**Toxoplasma gondii TGGT1_233010 – putative cell-cycle-assocaited protein kinase ERK7 [S7WC30]**

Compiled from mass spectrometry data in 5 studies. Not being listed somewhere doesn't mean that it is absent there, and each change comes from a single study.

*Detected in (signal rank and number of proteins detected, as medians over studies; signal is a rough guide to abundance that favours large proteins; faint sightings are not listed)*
  tachyzoites — #1200 of 4400 (3 studies, 1100 to 1600)
  cultured cells — #1100 of 2600 (1 study)

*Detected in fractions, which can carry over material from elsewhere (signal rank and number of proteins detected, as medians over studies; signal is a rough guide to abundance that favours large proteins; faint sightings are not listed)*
  tachyzoites, cytoskeleton — #250 of 980 (1 study)